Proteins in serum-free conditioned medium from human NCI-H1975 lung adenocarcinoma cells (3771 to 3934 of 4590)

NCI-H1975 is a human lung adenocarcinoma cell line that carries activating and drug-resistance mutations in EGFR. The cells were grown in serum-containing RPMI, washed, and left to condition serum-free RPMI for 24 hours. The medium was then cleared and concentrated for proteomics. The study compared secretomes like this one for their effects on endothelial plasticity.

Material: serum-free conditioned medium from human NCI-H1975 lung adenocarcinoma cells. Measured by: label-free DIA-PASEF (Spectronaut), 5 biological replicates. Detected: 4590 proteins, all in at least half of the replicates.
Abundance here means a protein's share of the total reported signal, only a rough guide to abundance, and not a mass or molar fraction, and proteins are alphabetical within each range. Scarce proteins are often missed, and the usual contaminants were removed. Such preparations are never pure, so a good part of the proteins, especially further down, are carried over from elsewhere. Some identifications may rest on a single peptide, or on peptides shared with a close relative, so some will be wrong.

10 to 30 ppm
- ADGRL1, Adhesion G protein-coupled receptor L1  usual location: cell membrane and cell projection
- AP1S3, AP-1 complex subunit sigma-3  usual location: Golgi and cytoplasmic vesicle membrane
- ARID1A, AT-rich interactive domain-containing protein 1A  usual location: nucleus
- ASB9, Ankyrin repeat and SOCS box protein 9  usual location: mitochondrion
- ATR, Serine/threonine-protein kinase ATR  usual location: nucleus and chromosome
- BAG2, BAG family molecular chaperone regulator 2
- BID, BH3-interacting domain death agonist  usual location: cytoplasm and mitochondrion
- BLOC1S1, Biogenesis of lysosome-related organelles complex 1 subunit 1  usual location: mitochondrion and cytoplasm
- BMS1, Ribosome biogenesis protein BMS1 homolog  usual location: nucleus and nucleolus
- BOP1, Ribosome biogenesis protein BOP1  usual location: nucleus and nucleolus
- BRD8, Bromodomain-containing protein 8  usual location: nucleus
- CALCOCO2, Calcium-binding and coiled-coil domain-containing protein 2  usual location: cytoplasm and perinuclear region
- CARMIL1, F-actin-uncapping protein LRRC16A  usual location: cytoplasm and cytoskeleton
- CAV2, Caveolin-2  usual location: nucleus and cytoplasm
- CCDC80, Coiled-coil domain-containing protein 80  usual location: secreted and extracellular space
- CDC42BPB, Serine/threonine-protein kinase MRCK beta  usual location: cytoplasm and cell membrane
- CDH6, Cadherin-6  usual location: cell membrane
- CDK6, Cyclin-dependent kinase 6  usual location: cytoplasm and nucleus
- CDK7, Cyclin-dependent kinase 7  usual location: nucleus and cytoplasm
- CDKN2AIP, CDKN2A-interacting protein  usual location: nucleus and nucleoplasm
- CENPF, Centromere protein F  usual location: cytoplasm and perinuclear region
- CENPH, Centromere protein H  usual location: nucleus and chromosome
- CEP43, Centrosomal protein 43  usual location: cytoplasm and cytoskeleton
- CETN3, Centrin-3  usual location: cytoplasm and cytoskeleton
- CMSS1, Protein CMSS1
- CNOT2, CCR4-NOT transcription complex subunit 2  usual location: cytoplasm and nucleus
- CPNE8, Copine-8
- CSNK1G1, Casein kinase I isoform gamma-1  usual location: cytoplasm
- CSRP2, Cysteine and glycine-rich protein 2  usual location: nucleus
- CUX1, Homeobox protein cut-like 1  usual location: nucleus
- DDX47, Probable ATP-dependent RNA helicase DDX47  usual location: nucleus and nucleolus
- DDX49, Probable ATP-dependent RNA helicase DDX49  usual location: nucleus and nucleolus
- DHRS7, Dehydrogenase/reductase SDR family member 7  usual location: endoplasmic reticulum
- DNAJC21, DnaJ homolog subfamily C member 21  usual location: cytoplasm and nucleus
- EIF1AD, Probable RNA-binding protein EIF1AD  usual location: nucleus
- EPPK1, Epiplakin  usual location: cytoplasm and cytoskeleton
- ETNK1, Ethanolamine kinase 1  usual location: cytoplasm
- EXOC4, Exocyst complex component 4  usual location: midbody and midbody ring
- FADD, FAS-associated death domain protein  usual location: cytoplasm
- FAM83F, Protein FAM83F  usual location: cell membrane
- FHIP2A, FHF complex subunit HOOK interacting protein 2A
- FZD6, Frizzled-6  usual location: membrane and cell membrane
- GCFC2, Intron Large complex component GCFC2  usual location: nucleus and nucleoplasm
- GFER, FAD-linked sulfhydryl oxidase ALR  usual location: mitochondrion and cytoplasm
- GID8, Glucose-induced degradation protein 8 homolog  usual location: cytoplasm and nucleus
- GINS3, DNA replication complex GINS protein PSF3  usual location: nucleus and chromosome
- GLUL, Glutamine synthetase  usual location: cytoplasm and cytosol
- GOLGA4, Golgin subfamily A member 4  usual location: cytoplasm and Golgi
- GTF2B, Transcription initiation factor IIB  usual location: nucleus and chromosome
- GTF2E1, General transcription factor IIE subunit 1  usual location: nucleus
- H6PD, GDH/6PGL endoplasmic bifunctional protein  usual location: endoplasmic reticulum
- HDGFL3, Hepatoma-derived growth factor-related protein 3  usual location: nucleus
- HIGD1A, HIG1 domain family member 1A, mitochondrial  usual location: mitochondrion
- HMGA2, High mobility group protein HMGI-C  usual location: nucleus
- HTRA2, Serine protease HTRA2, mitochondrial  usual location: mitochondrion and endoplasmic reticulum
- IPO8, Importin-8  usual location: cytoplasm and nucleus
- ISY1, Pre-mRNA-splicing factor ISY1 homolog  usual location: nucleus
- ITSN2, Intersectin-2  usual location: cytoplasm
- KNOP1, Lysine-rich nucleolar protein 1  usual location: nucleus and nucleolus
- LEMD2, LEM domain-containing protein 2  usual location: nucleus and cytoplasm
- LSM14B, Protein LSM14 homolog B  usual location: cytoplasm and cytoplasmic ribonucleoprotein granule
- MAGI3, Membrane-associated guanylate kinase, WW and PDZ domain-containing protein 3  usual location: cell membrane and cell junction
- MAP1S, Microtubule-associated protein 1S  usual location: nucleus and cytoplasm
- MATN2, Matrilin-2  usual location: secreted
- MDN1, Midasin  usual location: nucleus and nucleolus
- MED20, Mediator of RNA polymerase II transcription subunit 20  usual location: nucleus
- METTL2B, tRNA N(3)-cytidine methyltransferase METTL2B  usual location: cytoplasm
- MPI, Mannose-6-phosphate isomerase  usual location: cytoplasm
- MPP1, 55 kDa erythrocyte membrane protein  usual location: cell membrane and cell projection
- MRPL39, Large ribosomal subunit protein mL39  usual location: mitochondrion
- MRPL43, Large ribosomal subunit protein mL43  usual location: mitochondrion
- MSTO1, Protein misato homolog 1  usual location: mitochondrion and cytoplasm
- MTMR2, Phosphatidylinositol-3,5-bisphosphate 3-phosphatase MTMR2  usual location: cytoplasm and early endosome membrane
- MYO18A, Unconventional myosin-XVIIIa  usual location: Golgi and cytoplasm
- NAA30, N-alpha-acetyltransferase 30  usual location: cytoplasm and nucleus
- NCDN, Neurochondrin  usual location: cytoplasm and cytosol
- NDUFA8, NADH dehydrogenase [ubiquinone] 1 alpha subcomplex subunit 8  usual location: mitochondrion
- NDUFV2, NADH dehydrogenase [ubiquinone] flavoprotein 2, mitochondrial  usual location: mitochondrion
- NOSIP, Nitric oxide synthase-interacting protein  usual location: cytoplasm and nucleus
- NPC1, NPC intracellular cholesterol transporter 1  usual location: late endosome membrane and lysosome
- NUP54, Nucleoporin p54  usual location: nucleus and nuclear pore complex
- OSBPL9, Oxysterol-binding protein-related protein 9  usual location: late endosome membrane and Golgi
- PARD3, Partitioning defective 3 homolog  usual location: cytoplasm and endomembrane system
- PATL1, Protein PAT1 homolog 1  usual location: cytoplasm and p-body
- PDGFD, Platelet-derived growth factor D  usual location: secreted
- PDGFRB, Platelet-derived growth factor receptor beta  usual location: cell membrane and cytoplasmic vesicle
- PDIA5, Protein disulfide-isomerase A5  usual location: endoplasmic reticulum
- PDS5A, Sister chromatid cohesion protein PDS5 homolog A  usual location: nucleus
- PES1, Pescadillo homolog  usual location: nucleus and nucleolus
- PHB2, Prohibitin-2  usual location: mitochondrion and cytoplasm
- PHF6, PHD finger protein 6  usual location: nucleus and nucleolus
- PI4K2A, Phosphatidylinositol 4-kinase type 2-alpha  usual location: Golgi and membrane raft
- POLA1, DNA polymerase alpha catalytic subunit  usual location: nucleus and cytoplasm
- POLR3F, DNA-directed RNA polymerase III subunit RPC6  usual location: nucleus
- PPP1R21, Protein phosphatase 1 regulatory subunit 21  usual location: early endosome
- PPP2R5A, Serine/threonine-protein phosphatase 2A 56 kDa regulatory subunit alpha isoform  usual location: cytoplasm and nucleus
- PPP4R1, Serine/threonine-protein phosphatase 4 regulatory subunit 1
- PRKCA, Protein kinase C alpha type  usual location: cytoplasm and cell membrane
- PRKRA, Interferon-inducible double-stranded RNA-dependent protein kinase activator A  usual location: cytoplasm and perinuclear region
- PSG1, Pregnancy-specific beta-1-glycoprotein 1  usual location: secreted
- PTP4A1, Protein tyrosine phosphatase type IVA 1  usual location: cell membrane and early endosome
- PTPN6, Tyrosine-protein phosphatase non-receptor type 6  usual location: cytoplasm and nucleus
- RABL6, Rab-like protein 6  usual location: cytoplasm and nucleus
- RIF1, Telomere-associated protein RIF1  usual location: nucleus and chromosome
- RMC1, Regulator of MON1-CCZ1 complex  usual location: lysosome and late endosome membrane
- RND3, Rho-related GTP-binding protein RhoE  usual location: Golgi
- RTL8C, Retrotransposon Gag-like protein 8C
- RWDD1, RWD domain-containing protein 1
- SAP18, Histone deacetylase complex subunit SAP18  usual location: nucleus and cytoplasm
- SCD, Stearoyl-CoA desaturase  usual location: endoplasmic reticulum
- SCYL2, SCY1-like protein 2  usual location: cytoplasmic vesicle and clathrin-coated vesicle
- SEC14L4, SEC14-like protein 4
- SELL, L-selectin  usual location: cell membrane
- SLC38A1, Sodium-coupled neutral amino acid symporter 1  usual location: cell membrane
- SNF8, Vacuolar-sorting protein SNF8  usual location: cytoplasm and endosome membrane
- SPART, Spartin  usual location: cytoplasm and midbody
- SPECC1, Cytospin-B  usual location: nucleus and membrane
- SRGAP1, SLIT-ROBO Rho GTPase-activating protein 1
- SRGAP2, SLIT-ROBO Rho GTPase-activating protein 2  usual location: cell membrane and cell projection
- SRPRA, Signal recognition particle receptor subunit alpha  usual location: endoplasmic reticulum
- STEEP1, STING ER exit protein  usual location: cytoplasm and endoplasmic reticulum
- STK26, Serine/threonine-protein kinase 26  usual location: cytoplasm and Golgi
- SUPV3L1, ATP-dependent RNA helicase SUPV3L1, mitochondrial  usual location: nucleus and mitochondrion
- THOC1, THO complex subunit 1  usual location: nucleus and nucleoplasm
- THOC3, THO complex subunit 3  usual location: nucleus
- TLE3, Transducin-like enhancer protein 3  usual location: nucleus
- TMED2, Transmembrane emp24 domain-containing protein 2  usual location: cytoplasmic vesicle membrane and cytoplasmic vesicle
- TMEM87A, Transmembrane protein 87A  usual location: cell membrane and Golgi
- TOR3A, Torsin-3A  usual location: cytoplasm and endoplasmic reticulum
- TTK, Dual specificity protein kinase TTK
- TYMS, Thymidylate synthase  usual location: nucleus and cytoplasm
- UBQLN2, Ubiquilin-2  usual location: cytoplasm and nucleus
- UBR1, E3 ubiquitin-protein ligase UBR1  usual location: cytoplasm and cytosol
- UBXN4, UBX domain-containing protein 4  usual location: endoplasmic reticulum and nucleus
- UNK, RING finger protein unkempt homolog  usual location: cytoplasm
- UTP3, Something about silencing protein 10  usual location: nucleus and nucleolus
- VPS33B, Vacuolar protein sorting-associated protein 33B  usual location: late endosome membrane and lysosome
- VSIG10L, V-set and immunoglobulin domain-containing protein 10-like  usual location: membrane
- WBP4, WW domain-binding protein 4  usual location: nucleus
- WDR3, WD repeat-containing protein 3  usual location: nucleus and nucleolus
- ZBTB40, Zinc finger and BTB domain-containing protein 40  usual location: nucleus
- ZFP91, E3 ubiquitin-protein ligase ZFP91  usual location: nucleus
- ZNF593, Zinc finger protein 593  usual location: nucleus and nucleolus
- ZNF622, Cytoplasmic 60S subunit biogenesis factor ZNF622  usual location: cytoplasm and nucleus
- ZNF660, Zinc finger protein 660  usual location: nucleus

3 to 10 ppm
- CAMSAP2, Calmodulin-regulated spectrin-associated protein 2  usual location: cytoplasm and cytoskeleton
- CHML, Rab proteins geranylgeranyltransferase component A 2  usual location: cytoplasm and cytosol
- CNOT9, CCR4-NOT transcription complex subunit 9  usual location: nucleus and cytoplasm
- CTTNBP2NL, CTTNBP2 N-terminal-like protein  usual location: cell projection and lamellipodium
- DIDO1, Death-inducer obliterator 1  usual location: cytoplasm and nucleus
- GLIPR2, Golgi-associated plant pathogenesis-related protein 1  usual location: Golgi
- INTS7, Integrator complex subunit 7  usual location: nucleus and chromosome
- LEMD3, Inner nuclear membrane protein Man1  usual location: nucleus
- LIG3, DNA ligase 3  usual location: mitochondrion and nucleus
- MAP4K4, Mitogen-activated protein kinase kinase kinase kinase 4  usual location: cytoplasm
- N4BP1, NEDD4-binding protein 1  usual location: cytoplasm and cytosol
- PATJ, InaD-like protein  usual location: cell junction and tight junction
- RANGRF, Ran guanine nucleotide release factor  usual location: nucleus and cytoplasm
- RCN3, Reticulocalbin-3  usual location: endoplasmic reticulum
- SLC38A2, Sodium-coupled neutral amino acid symporter 2  usual location: cell membrane
- TSPAN5, Tetraspanin-5  usual location: cell membrane
- UQCR10, Cytochrome b-c1 complex subunit 9  usual location: mitochondrion
- YBX2, Y-box-binding protein 2  usual location: cytoplasm and nucleus
- ZNF579, Zinc finger protein 579  usual location: nucleus